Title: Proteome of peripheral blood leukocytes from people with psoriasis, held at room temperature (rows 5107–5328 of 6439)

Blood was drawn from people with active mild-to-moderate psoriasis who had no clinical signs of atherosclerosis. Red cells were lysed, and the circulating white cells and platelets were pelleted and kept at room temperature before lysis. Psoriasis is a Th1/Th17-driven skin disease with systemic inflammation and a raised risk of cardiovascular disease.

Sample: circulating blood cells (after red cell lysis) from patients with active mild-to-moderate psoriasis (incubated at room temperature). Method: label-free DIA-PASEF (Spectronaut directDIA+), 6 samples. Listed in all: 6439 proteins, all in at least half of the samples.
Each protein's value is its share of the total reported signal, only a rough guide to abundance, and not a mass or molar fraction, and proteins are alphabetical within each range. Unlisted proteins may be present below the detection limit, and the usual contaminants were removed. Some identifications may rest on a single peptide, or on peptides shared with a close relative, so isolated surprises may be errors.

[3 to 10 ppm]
• ABCD1
• ABTB3
• ACOX3
• ACP6
• ACSF3
• ACTR8
• ADNP
• AFDN
• AFF4
• AFM
• AGFG2
• ALCAM
• AMACR
• ANAPC7
• ANKMY2
• ANKRD27
• APOBEC3C
• APTX
• ARHGEF5
• ARID3B
• ARID4A
• ASXL2
• ATF7IP
• ATP13A2
• ATP2B3
• ATRN
• BDH2
• BTN3A3
• C1orf50
• C1S
• C2orf76
• C4orf33
• CALCOCO1
• CAMK4
• CARD6
• CARMIL1
• CASS4
• CCR2
• CD27
• CD8B2/CD8B
• CDK13
• CDK2AP1/CDK2AP2
• CEACAM4
• CEP120
• CHEK2
• CHMP5
• CLIC3
• CRELD1
• CSF3R
• CTSL
• DCAF1
• DCUN1D5
• DDX50
• DHTKD1
• DNTTIP2
• DTD2
• EIF4EBP3
• ELP2
• ELP4
• ENG
• ENY2
• EPC1
• EXOG
• EZH2
• FCGRT
• FDX2
• FEZ2
• FIG4
• FLCN
• GALNT3
• GBP4
• GEMIN2
• GSK3A
• GSTT1
• H1-1
• HACD4
• HAUS2
• HELZ2
• HSPA13
• ICAM4
• IFNAR2-IL10RB
• IGF1R
• IL18R1
• IL6ST
• IMP3
• IP6K1
• IQGAP3
• JAK3
• JCHAIN
• JMJD1C
• KAT5
• KATNB1
• KLF13
• KLF3
• KRIT1
• LAPTM5
• LARS2
• LIMD1
• LIPE
• LPP
• LRCH3
• MAIP1
• MAZ
• MBD4
• MCM7
• MDC1
• METTL5
• MGMT
• Mgu
• MIB1
• MIF4GD
• MINDY2
• MINK1
• MKI67
• MKNK1
• MMUT
• MPP7
• MRPL16
• MRPL20
• MRPL23
• MRPS21
• MRPS27
• MRPS9
• NAIP
• NDC1
• NDUFC2
• NFATC2IP
• NFRKB
• NR2C2AP
• NR3C1
• NVL
• PATL1
• PAXIP1
• PDRG1
• PHAF1
• PHC2
• PHF2
• PIP5K1A
• PON2
• POU2F1
• PPP2R5B
• PRKAB2
• PRKCQ
• PRKD3
• PRKRIP1
• PTK2
• R3HCC1
• RAB39B
• RBL2
• RFK
• RFTN1
• RHBDF2
• RNGTT
• RPGR
• RPRD1A
• SAMD1
• SARAF
• SENP7
• SEPHS2
• SERF2
• SETDB1
• SH2D1A
• SHKBP1
• SIDT2
• SIRT3
• SLAMF6
• SLC2A5
• SLC37A4
• SLC7A6OS
• SMG7
• SMIM5
• SNX30
• SOWAHD
• SP2
• SREK1
• SRXN1
• ST3GAL6
• STRBP
• SULF2
• TAF6
• TARM1
• TARS3
• TBCK
• TBX21
• TDRD7
• THAP11
• TIMM8B
• TIMP3
• TMEM179B
• TMPPE
• TNFSF13
• TOE1
• TOX4
• TRIAP1
• TSC1
• TTC9
• TUBB3
• TUT4
• UAP1
• UBE4B
• UBN1
• UBQLN4
• UFSP2
• UNK
• UQCR11
• USP11
• USP12/USP46
• USP48
• VWA8
• WDR12
• WDR45B
• XPO5
• YIF1B
• YTHDF1
• ZC3H13
• ZDHHC2
• ZDHHC5
• ZER1
• ZFTRAF1
• ZFY/ZFX
• ZNF384
• ZRSR2P1/ZRSR2